## glh-1, ATP-dependent RNA helicase glh-1, Caenorhabditis elegans

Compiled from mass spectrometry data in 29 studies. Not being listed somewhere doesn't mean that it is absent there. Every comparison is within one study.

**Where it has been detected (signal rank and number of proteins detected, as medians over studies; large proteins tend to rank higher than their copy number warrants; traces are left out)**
- gonad: no. 120 of 2500 (1 study)
- whole animal: no. 300 of 4300 (3 studies, 200 to 340)
- gravid adult: no. 270 of 3400 (1 study)
- young adult: no. 280 of 3000 (4 studies, 79 to 540)
- L4 larva: no. 460 of 6000 (1 study)
- whole body: no. 430 of 4900 (8 studies, middle half 260 to 600)
- whole organism: no. 490 of 4100 (6 studies, 220 to 870)
- germline: no. 230 of 720 (1 study)
- whole worm: no. 330 of 1400 (1 study)
- adult worm: no. 530 of 2100 (1 study)
- larva: no. 970 of 3300 (1 study)
- intestine: no. 1100 of 2200 (1 study)
- dauer larva: no. 1300 of 3100 (1 study)

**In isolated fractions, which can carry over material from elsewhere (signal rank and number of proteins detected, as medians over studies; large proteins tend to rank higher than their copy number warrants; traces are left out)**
- L4 larva, mitochondria: no. 400 of 5900 (1 study)
- whole animal, insoluble fraction: no. 350 of 3900 (1 study)
- whole animal, polysomes: no. 320 of 2900 (1 study)
- whole-animal lysate, insoluble fraction: no. 570 of 2700 (1 study)
- whole-animal lysate, soluble fraction: no. 760 of 4000 (1 study)

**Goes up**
- single whole adult Caenorhabditis elegans worms; adult day 10 vs adult day 5: 1.6× (n=10)
- whole adult Caenorhabditis elegans worms fed E. coli HT115; tif-1A RNAi vs control RNAi at adult day 12: 1.5× (n=5)

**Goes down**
- insoluble protein aggregates from Caenorhabditis elegans; day 6 vs day 0, wild type: 3.6× (n=3)
- whole adult C. elegans worms; day 5 vs day 1 of adulthood, wild type: 2.3× (n=4)
- whole adult C. elegans worms; day 15 vs day 1 of adulthood, wild type: 2.2× (n=4)
- whole adult Caenorhabditis elegans worms fed E. coli HT115; adult day 12 vs adult day 2, both control RNAi: 2.5× (n=5)

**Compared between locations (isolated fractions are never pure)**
- Caenorhabditis elegans; gonad vs intestine, single-worm tissue: 27× higher (n=6)
- Caenorhabditis elegans; gonad vs intestine, tissue pooled from five worms: 7.5× higher (n=4)
- Caenorhabditis elegans; gonad vs intestine: 21× higher (n=3)